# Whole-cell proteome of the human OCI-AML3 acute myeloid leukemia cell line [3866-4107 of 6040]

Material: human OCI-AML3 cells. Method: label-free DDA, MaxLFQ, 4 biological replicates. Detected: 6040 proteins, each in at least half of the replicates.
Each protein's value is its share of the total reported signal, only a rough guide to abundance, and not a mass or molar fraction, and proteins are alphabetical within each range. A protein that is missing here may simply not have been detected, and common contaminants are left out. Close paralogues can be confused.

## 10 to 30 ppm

- ABHD17B
- ACBD6
- ACOT2
- ACOT8
- ADAP1
- ADGRG3
- ADO
- AGFG2
- ALDH5A1
- AP1G2
- AP1S1
- APOOL
- ARHGEF40
- ARL1
- ARNT
- ASCC1
- AURKA
- BCKDHB
- BCOR
- BCS1L
- BET1
- BRAF
- BRAP
- BRD1
- BRPF1
- BUB1
- CAMSAP1
- CANT1
- CBLL1
- CCDC50
- CCZ1/CCZ1B
- CD151
- CD300LF
- CD46
- CDAN1
- CDCA8
- CDKN2A/CDKN2B
- CFAP20
- CGAS
- CHEK2
- CHI3L1
- CHLSN
- CLIP2
- CLK3
- CLP1
- CMC1
- COG2
- COQ7
- COX7A2L
- CUTC
- CXorf38
- DAXX
- DCP1B
- DDX49
- DEGS1
- DENND10/DENND10P1
- DGKA
- DNTTIP1
- DPM3
- DYRK1A
- EARS2
- EBP
- EGLN1
- EHBP1
- EHD4
- EIF2AK4
- EIF4EBP1
- EMC2
- ENGASE
- ERCC4
- ETNK1
- EXOSC1
- FASTKD1
- FCGR2A
- FDX1
- FMR1
- FNDC3B
- GABPB1
- GALK2
- GATB
- GCFC2
- GCLC
- GDE1
- GEMIN2
- GFI1
- GFM2
- GRK6
- GTF2H1
- HAUS1
- HDAC3
- HERC1
- HPS6
- HSD11B1
- HSD17B8
- IFT25
- INPP5B
- INSR
- ITPK1
- KDM5C
- LDAH
- LRRC41
- LSM1
- LZTFL1
- MAU2
- MBD2
- MBLAC2
- MCRIP1
- MED18
- MED29
- METTL14
- MGA
- MIER1
- MIS18BP1
- MKLN1
- MLST8
- MLYCD
- MNAT1
- MPDU1
- MRPL54
- MRPS12
- MRPS17
- MTCH1
- NAA20
- NACC1
- NDC1
- NELFE
- NHERF2
- NISCH
- NMRAL1
- NRBF2
- NT5E
- NXT2
- OBI1
- ORC4
- ORMDL1
- OSBPL1A
- PAIP2
- PAK1
- PAXIP1
- PCIF1
- PEF1
- PEX3
- PHYH
- PIK3CB
- PIP4K2B
- PIP5K1A
- PJA2
- PMS2
- POGLUT1
- POLG2
- POLR2M
- POM121C
- PON2
- PPFIA3
- PPP3CB
- PRKAB1
- PRKRIP1
- PTPRA
- Uncharacterized protein FLJ45252 (Q6ZSR9)
- QSOX1
- RAP2C
- RAPGEF6
- RASA2
- RB1CC1
- RBM7
- RBPJ
- RCN2
- REXO4
- RFLNB
- RGS10
- RIOK2
- RNASE3
- RPF1
- RPIA
- RPP40
- RRAGC
- RSRC2
- SAMD1
- SCAP
- SCFD2
- SDHAF4
- SDSL
- SEPHS2
- SETD2
- SFXN2
- SHCBP1
- SHKBP1
- SLAIN2
- SLC25A20
- SLC39A11
- SLC43A3
- SMAD2
- SMAP1
- SMARCD1
- SMG7
- SNX18
- SOAT1
- SORL1
- SP3
- SPI1
- SSR3
- SUPT4H1
- TAF6L
- TAP1
- TAX1BP1
- TBC1D2
- TBC1D22A
- TIMELESS
- TIMM29
- TMED1
- TMEM192
- TMEM70
- TMX4
- TRAPPC10
- TRAPPC11
- TRMT10A
- TRPM2
- TRPV2
- TRUB1
- TTC9C
- TWF1
- TYK2
- UBAC2
- UBE2E1
- UBE2H
- UBFD1
- UFSP2
- UNCX
- URM1
- USF1
- USP25
- USP3
- VARS2
- VPS39
- VPS72
- WDR76
- YEATS4
- ZKSCAN1
- ZNF146
- ZNF24
- ZNHIT2
- ZWINT